Vitis vinifera VIT_06s0004g04700 (Outer envelope pore protein 16, chloroplastic)

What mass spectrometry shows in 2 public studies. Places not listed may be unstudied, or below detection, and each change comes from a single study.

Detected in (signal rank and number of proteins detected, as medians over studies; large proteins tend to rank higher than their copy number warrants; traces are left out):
berry skin [#630 of 1000 (1 study)]
leaf petiole (Vitis vinifera with Grapevine red blotch virus) [#1300 of 4000 (1 study)]
leaf petiole [#1300 of 3900 (1 study)]